# SNRPF – Small nuclear ribonucleoprotein F in Homo sapiens (entries 1 to 281 of 845)

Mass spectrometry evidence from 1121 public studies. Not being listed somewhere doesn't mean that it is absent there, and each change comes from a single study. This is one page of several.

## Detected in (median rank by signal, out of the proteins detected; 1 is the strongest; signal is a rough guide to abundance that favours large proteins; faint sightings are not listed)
* jejunal enteroids: #120 of 6700 (1 study)
* HMy2.C1R cells: #180 of 7700 (1 study)
* SK-N-BE(2)-C cells: #150 of 4700 (1 study)
* NBL-S cells: #150 of 3900 (1 study)
* NLF cells: #140 of 3600 (1 study)
* Huh7 cells (Homo sapiens with Poliovirus): #130 of 1800 (1 study)
* LP-1 cells: #270 of 8100 (1 study)
* OPM-2 cells: #300 of 8100 (1 study)
* MDA-MB-415 cells: #210 of 4000 (1 study)
* HMEC-1 cells: #190 of 3300 (1 study)
* colon cancer cells: #280 of 6100 (1 study)
* Huh7 cells (Homo sapiens with Dengue virus): #160 of 1800 (1 study)
* HCC1937 cells: #250 of 4100 (1 study)
* SK-MEL-239 cells: #280 of 4700 (1 study)
* neural stem cells: #410 of 8400 (2 studies, 370 to 460)
* iPSC-derived dopaminergic neurons: #430 of 8800 (1 study)
* teratoma: #270 of 3400 (1 study)
* HPB-ALL cells: #270 of 3200 (1 study)
* BE(2)-C cells: #360 of 5400 (2 studies, 200 to 520)
* LOUCY cells: #300 of 3600 (1 study)
* LPS141 cells: #410 of 6600 (1 study)
* CCRF-CEM cells: #310 of 3600 (1 study)
* HK-2 cells: #350 of 4600 (2 studies, 310 to 400)
* ALL-SIL cells: #300 of 3300 (1 study)
* Huh7 cells (Homo sapiens with Zika virus): #220 of 1800 (1 study)
* P12-ICHIKAWA cells: #300 of 3300 (1 study)
* T-REx-293 cells: #440 of 7100 (2 studies, 330 to 550)
* HMC3 cells: #470 of 8100 (2 studies, 240 to 700)
* QBI-293 cells: #450 of 7000 (1 study)
* KARPAS-45 cells: #310 of 3400 (1 study)
* blastocyst: #430 of 5800 (1 study)
* PEER cells: #330 of 3400 (1 study)
* SK-MEL-2 cells: #470 of 6600 (1 study)
* LN-18 cells: #280 of 2300 (1 study)
* HSB-2 cells: #350 of 3300 (1 study)
* SW620 cells: #490 of 6500 (5 studies, 360 to 4500)
* LUHMES cells: #420 of 4700 (2 studies, 360 to 480)
* A375R cells: #480 of 5600 (1 study)
* HEK293 Flp-In cells: #600 of 8400 (1 study)
* B-ALL cells: #280 of 1800 (1 study)
* SUP-T1 cells: #340 of 2700 (2 studies, 250 to 440)
* PSN1 cells: #620 of 8900 (1 study)
* jejunal mucosa: #530 of 6400 (1 study)
* Flp-In 293 cells: #600 of 7700 (1 study)
* mobilized peripheral blood CD34+ cells: #640 of 8300 (1 study)
* HD-MB03 cells: #460 of 4300 (2 studies, 440 to 480)
* skin-derived mast cells: #450 of 4100 (1 study)
* T-ALL cells: #490 of 4800 (2 studies, 35 to 940)
* NCI-H292 cells: #560 of 6000 (1 study)
* KM12 cells: #600 of 6700 (1 study)
* HAP1 cells: #620 of 7000 (10 studies, middle half 480 to 680)
* jejunal enterocytes: #580 of 6200 (1 study)
* induced hepatocytes: #570 of 5900 (1 study)
* amniotic fluid cells: #390 of 2700 (1 study)
* OE33 cells: #510 of 4600 (2 studies, 260 to 760)
* MOLT-16 cells: #440 of 3400 (1 study)
* BEAS-2B cells: #390 of 2500 (3 studies, 320 to 1600)
* H460 cells: #540 of 4800 (2 studies, 420 to 660)
* CD4+ CAR-T cells: #560 of 5100 (1 study)
* peripheral blood leukocytes: #500 of 4100 (1 study)
* HSC-6 cells: #450 of 3200 (1 study)
* iPSC-derived cardiomyocyte differentiation culture: #530 of 4400 (1 study)
* MelJuSo cells: #580 of 5000 (2 studies, 500 to 660)
* MD55A3 cells: #720 of 7700 (1 study)
* pancreatic cancer cells: #680 of 7000 (2 studies, 670 to 700)
* Huh7 xenograft tumor (Homo sapiens with Mus musculus): #540 of 4400 (1 study)
* leukemic stem/progenitor cells: #730 of 7800 (1 study)
* pluripotent stem cells: #620 of 5600 (1 study)
* Merkel cell carcinoma xenograft tumor (Homo sapiens with Mus musculus): #870 of 11000 (1 study)
* umbilical cord blood: #400 of 2200 (1 study)
* CuFi-5 cells: #520 of 3700 (1 study)
* neural retina: #240 of 810 (1 study)
* H1688 cells: #400 of 2200 (1 study)
* lung adenocarcinoma cells: #650 of 5600 (3 studies, 280 to 1200)
* hTERT RPE-1 cells: #740 of 7100 (3 studies, 690 to 4200)
* NCI-H1650 cells: #510 of 3300 (1 study)
* CD34+ hematopoietic stem/progenitor cells: #730 of 7000 (1 study)
* H1944 cells: #450 of 2700 (1 study)
* Jurkat cells: #720 of 6300 (16 studies, middle half 490 to 1100)
* acute myeloid leukemia cells: #600 of 4300 (1 study)
* lung microvascular endothelial cells: #620 of 4600 (1 study)
* LX-2 cells: #800 of 7300 (2 studies, 580 to 1000)
* ACHN cells: #550 of 3400 (1 study)
* aortic smooth muscle cells: #680 of 5300 (1 study)
* colon organoids: #660 of 4800 (2 studies, 370 to 950)
* SW48 cells: #560 of 3400 (1 study)
* A2780 cells: #750 of 6100 (4 studies, 500 to 2600)
* brainstem organoids: #540 of 3000 (1 study)
* naive T cells: #720 of 5400 (1 study)
* HEK293 cells: #760 of 5900 (48 studies, middle half 450 to 1200)
* AGS cells: #710 of 5300 (3 studies, 670 to 3700)
* ECRF24 cells: #570 of 3300 (1 study)
* memory T cells: #740 of 5500 (1 study)
* HEK293T cells: #730 of 5300 (41 studies, middle half 420 to 1200)
* Caki-1 cells: #480 of 2200 (3 studies, 470 to 910)
* A375 cells: #760 of 5600 (14 studies, middle half 530 to 1200)
* Huh7 cells: #850 of 6900 (13 studies, middle half 430 to 1500)
* thymus: #570 of 3100 (1 study)
* JHOC-5 cells: #860 of 6900 (2 studies, 810 to 910)
* IGROV1 cells: #750 of 5200 (1 study)
* SH-SY5Y cells: #890 of 7100 (15 studies, middle half 580 to 1100)
* Ewing sarcoma cells: #900 of 7300 (1 study)
* cultured cancer cells: #980 of 8300 (1 study)
* HT-1080 cells: #760 of 5000 (5 studies, 440 to 1400)
* ChiPS4 cells: #670 of 3900 (1 study)
* induced pluripotent stem cells: #920 of 7300 (18 studies, middle half 750 to 1500)
* OCI-AML3 cells: #710 of 4300 (3 studies, 460 to 2200)
* chronic lymphocytic leukemia cells: #690 of 4000 (2 studies, 510 to 860)
* 1411H cells: #500 of 2100 (1 study)
* N/TERT keratinocytes: #750 of 4700 (1 study)
* SKOV3-IP1 cells: #880 of 6300 (1 study)
* HPDE cells: #560 of 2500 (1 study)
* prostate cancer cells: #940 of 7100 (3 studies, 670 to 2100)
* T24 cells: #880 of 6100 (2 studies, 11 to 1800)
* iPSC-derived midbrain progenitor cells: #920 of 6700 (1 study)
* ES-2 cells: #790 of 4800 (1 study)
* Caki-2 cells: #650 of 3300 (1 study)
* neural progenitor cells: #790 of 4700 (4 studies, 430 to 1700)
* RD cells: #1000 of 7700 (2 studies, 790 to 1200)
* SCaBER cells: #850 of 5400 (1 study)
* SK-HEP-1 cells: #700 of 3600 (1 study)
* Ramos cells: #780 of 4500 (5 studies, 410 to 2500)
* MEG-01 cells: #1000 of 7300 (2 studies, 570 to 1400)
* JeKo-1 cells: #870 of 5500 (1 study)
* 2-cell embryo: #920 of 6100 (1 study)
* H9 embryonic stem cells: #800 of 4600 (1 study)
* Huh-7 Lunet cells: #620 of 2700 (1 study)
* MCF7 cells: #780 of 4200 (29 studies, middle half 560 to 1100)
* diffuse intrinsic pontine glioma cells: #610 of 2600 (1 study)
* HEK293A cells: #790 of 4400 (1 study)
* peripheral blood leukemia cells: #900 of 5600 (3 studies, 820 to 960)
* NCI-H2030 cells: #910 of 5600 (2 studies, 500 to 1300)
* SUIT-2 cells: #580 of 2300 (2 studies, 570 to 600)
* peripheral blood AML blasts: #910 of 5500 (1 study)
* AML cells: #950 of 6000 (3 studies, 350 to 1300)
* BxPC-3 cells: #600 of 2400 (1 study)
* EA.hy926 cells: #1100 of 7900 (2 studies)
* neural stem cell spheroids: #640 of 2600 (1 study)
* OVSAHO cells: #880 of 5000 (1 study)
* H226 cells: #700 of 3100 (1 study)
* umbilical vein endothelial cells: #910 of 5400 (5 studies, 440 to 2100)
* brain organoids (Homo sapiens with Oropouche virus): #900 of 5200 (1 study)
* H1975 cells: #690 of 3000 (1 study)
* colorectal cancer organoids: #1000 of 6200 (3 studies, 220 to 4200)
* MKN cells: #600 of 2200 (1 study)
* MRC-5 cells: #620 of 2400 (2 studies, 610 to 640)
* HL-60 cells: #930 of 5400 (5 studies, 400 to 2100)
* 2102Ep cells: #720 of 3200 (1 study)
* low-grade serous ovarian cancer cells: #740 of 3400 (1 study)
* 293T cells (Homo sapiens with Severe acute respiratory syndrome coronavirus 2): #1100 of 7600 (1 study)
* SCC-25 cells: #730 of 3300 (1 study)
* BT-474 cells: #1000 of 6100 (3 studies, 860 to 2200)
* circulating osteoprogenitor cells: #700 of 2900 (1 study)
* Panc-1 cells: #970 of 5600 (8 studies, middle half 670 to 1200)
* OVCAR-8 cells: #1000 of 6000 (3 studies, 230 to 4000)
* HBEC3-KT cells: #890 of 4600 (1 study)
* HT-29 cells: #1100 of 7100 (6 studies, 160 to 3700)
* Capan-2 cells: #650 of 2400 (3 studies, 640 to 1700)
* C1R cells: #630 of 2200 (1 study)
* SK-N-BE(2) cells: #1100 of 6600 (2 studies, 930 to 1200)
* intrahepatic cholangiocarcinoma cell lines: #690 of 2700 (1 study)
* HUVEC-CS cells: #1000 of 5900 (1 study)
* melanoma: #1200 of 7300 (3 studies, 660 to 4500)
* patient-derived glioblastoma cells: #870 of 4100 (1 study)
* lentoid bodies: #1300 of 8700 (1 study)
* HFF-1 cells (Homo sapiens with Human betaherpesvirus 5): #980 of 5100 (1 study)
* SW480 cells: #1200 of 6900 (7 studies, 390 to 4500)
* epithelial cells: #740 of 2900 (1 study)
* bone marrow leukemic blasts: #650 of 2200 (1 study)
* K562 cells: #1100 of 5900 (21 studies, middle half 440 to 1500)
* 451Lu cells: #880 of 4000 (1 study)
* THP-1 cells: #1000 of 5500 (12 studies, middle half 530 to 1900)
* ascending colon: #670 of 2300 (1 study)
* skin organoid epidermis: #1200 of 7100 (1 study)
* HaCaT cells: #690 of 2300 (10 studies, middle half 530 to 1200)
* NT2 cells: #1100 of 6100 (2 studies, 940 to 1300)
* MV4-11 cells: #1200 of 6300 (6 studies, 180 to 4400)
* 786-O cells: #680 of 2200 (1 study)
* OVCAR-3 cells: #1200 of 7300 (3 studies, 450 to 1500)
* frontal lobe: #790 of 3000 (1 study)
* cardiac endothelial cells: #1300 of 8400 (1 study)
* EBC-1 cells: #1000 of 5000 (2 studies, 910 to 1200)
* ME-1 cells: #1100 of 5800 (1 study)
* transplanted colon organoids: #1000 of 4700 (1 study)
* stratum corneum: #880 of 3500 (1 study)
* astrocytes: #930 of 4000 (3 studies, 840 to 2300)
* NUGC cells: #700 of 2200 (1 study)
* CFPAC-1 cells: #700 of 2200 (2 studies, 680 to 710)
* SK-OV-3 cells: #880 of 3400 (6 studies, 460 to 2700)
* THP-1 macrophages: #1000 of 4800 (8 studies, middle half 800 to 1200)
* bone marrow: #940 of 3800 (2 studies, 570 to 1300)
* monocyte-derived mature dendritic cells (Homo sapiens with Human alphaherpesvirus 2): #940 of 3900 (1 study)
* 143B cells: #1000 of 4500 (1 study)
* intracellular in epithelial cells (Pseudomonas aeruginosa with Homo sapiens): #990 of 4200 (1 study)
* 22Rv1 cells: #1100 of 5100 (8 studies, middle half 980 to 1400)
* kidney organoids: #950 of 3800 (2 studies, 470 to 1400)
* tumor pericytes: #1100 of 5600 (1 study)
* HPAC cells: #750 of 2400 (3 studies, 640 to 4200)
* 293T cells: #1100 of 5400 (2 studies, 1100 to 1200)
* LNCaP cells: #1200 of 6000 (7 studies, 820 to 5100)
* WM-266-4 cells: #770 of 2500 (1 study)
* CHME3 cells: #950 of 3800 (1 study)
* MOLM-13 cells: #1200 of 5800 (3 studies, 530 to 1900)
* H4 cells: #1100 of 5100 (1 study)
* SK-N-BE(2) cells (Homo sapiens with Human alphaherpesvirus 3): #1200 of 5600 (1 study)
* BT-549 cells: #1100 of 4800 (3 studies, 710 to 2200)
* DU145 cells: #1200 of 6200 (2 studies, 1100 to 1400)
* MCF10A cells: #1100 of 4900 (8 studies, middle half 630 to 1700)
* iPSC-derived neurons: #1300 of 6800 (6 studies, 420 to 1700)
* THP-1 cells (Homo sapiens with Semliki Forest virus): #1100 of 4900 (1 study)
* trophectoderm-like cells: #1500 of 8600 (1 study)
* MIA PaCa-2 cells: #1100 of 5200 (11 studies, middle half 590 to 2300)
* peripheral blood mononuclear cells: #1200 of 5900 (2 studies, 610 to 1800)
* PC-3 and PC-3M cells: #810 of 2600 (1 study)
* liver sinusoidal endothelial cells: #1300 of 6800 (1 study)
* HFF-1 cells: #1200 of 5400 (3 studies, 740 to 1500)
* ovarian tumor: #1400 of 7300 (3 studies, 1100 to 1500)
* PANC-1 and stellate cell co-culture: #750 of 2200 (1 study)
* T47D cells: #1000 of 4300 (4 studies, 150 to 1100)
* DLD-1 cells: #1000 of 4200 (8 studies, middle half 580 to 1400)
* CD4+ T cells: #1200 of 5200 (4 studies, 380 to 1400)
* HCT116 cells: #1100 of 4900 (29 studies, middle half 600 to 1700)
* NIH:OVCAR-3 cells: #1100 of 4900 (1 study)
* DKFZ-BT40 cells: #1200 of 5600 (1 study)
* OV231 cells: #1400 of 7200 (1 study)
* ERα-CALUX cells: #1100 of 4700 (1 study)
* prostate cancer organoids: #1400 of 7100 (1 study)
* SK-N-SH cells (Homo sapiens with West Nile virus): #930 of 3200 (1 study)
* Hs 766T cells: #800 of 2400 (2 studies, 740 to 860)
* mature monocyte-derived dendritic cells (Homo sapiens with human herpesvirus 2): #1000 of 3800 (1 study)
* epidermis of skin equivalent: #1000 of 3700 (1 study)
* lymphoma cell lines: #1600 of 9100 (1 study)
* choroid plexus organoids: #1300 of 6300 (1 study)
* gingival fibroblasts (Homo sapiens with Human alphaherpesvirus 1): #1200 of 5200 (1 study)
* hCMEC/D3 cells: #1200 of 5500 (2 studies, 660 to 1800)
* U2OS cells: #1100 of 4700 (17 studies, middle half 890 to 1400)
* AMO-1 cells: #1100 of 3900 (2 studies, 980 to 1100)
* bone marrow mesenchymal progenitor cells: #1000 of 3500 (1 study)
* alveolar type 2 epithelial cells: #860 of 2600 (1 study)
* CD34+ bone marrow cells: #1100 of 4100 (1 study)
* AsPC-1 cells: #970 of 3200 (2 studies, 760 to 1200)
* MDA-MB-231 cells: #1100 of 4500 (33 studies, middle half 770 to 1800)
* hepatic progenitor cells: #1000 of 3400 (1 study)
* KURAMOCHI cells: #1200 of 5100 (1 study)
* SK-BR-3 cells: #1200 of 4500 (2 studies, 1100 to 1200)
* hepatocyte-like cells: #990 of 3300 (1 study)
* germinal vesicle oocytes: #1300 of 6000 (1 study)
* CD8+ CAR-T cells: #1400 of 6400 (1 study)
* MM.1S cells: #1300 of 5600 (8 studies, middle half 740 to 2000)
* MUTZ-3 cells: #1100 of 4200 (1 study)
* RMG-1 cells: #880 of 2500 (1 study)
* mesenchymal stem cells: #1000 of 3300 (3 studies, 760 to 1700)
* brain endothelial cells: #1600 of 8500 (1 study)
* HEL cells: #1300 of 5500 (1 study)
* CaOV3 cells: #1300 of 5000 (1 study)
* VL-17A cells: #1400 of 6100 (1 study)
* fibroblasts: #1300 of 5700 (6 studies, 860 to 4800)
* EOL-1 cells: #1400 of 5900 (1 study)
* A431/CCKBR cells: #1100 of 3500 (1 study)
* PL45 cells: #890 of 2500 (1 study)
* GAMG cells: #1500 of 7000 (2 studies, 1400 to 1600)
* SNU-387 cells: #1400 of 6300 (2 studies, 1200 to 1600)
* cultured adipocytes: #1400 of 6000 (1 study)
* IMR-32 cells: #1000 of 3200 (1 study)
* WaGa cells (Homo sapiens with Merkel cell polyomavirus): #1200 of 4200 (1 study)
* Huh7 cells (Homo sapiens with Severe acute respiratory syndrome coronavirus 2): #1400 of 5900 (2 studies, 1300 to 1500)
* organotypic epidermis: #1500 of 6700 (1 study)
* monocyte-derived mature dendritic cells (Homo sapiens with Human alphaherpesvirus 1): #1100 of 3900 (1 study)
* MO3.13 cells: #810 of 2000 (3 studies, 420 to 1100)
* MDA-MB-436 cells: #740 of 1600 (1 study)
* A431 cells: #1400 of 6200 (4 studies, 190 to 2200)
* monocyte-derived macrophages: #1400 of 5700 (5 studies, 780 to 1500)
* Kasumi-1 cells: #1300 of 5200 (2 studies, 580 to 2100)
* SK-N-SH cells (Homo sapiens with Japanese encephalitis virus): #1000 of 3200 (1 study)
* EGI-1 cells: #1400 of 5800 (1 study)
* VCaP cells: #1500 of 6300 (2 studies, 1200 to 1800)
* thoracic aorta: #1500 of 6800 (1 study)
* intestinal organoid monolayers (Homo sapiens with microbial community): #1500 of 6300 (1 study)
* imBMEP-A cells: #1100 of 3500 (1 study)
* RCC4 cells: #1500 of 6300 (1 study)
* skin tumor: #1500 of 6500 (1 study)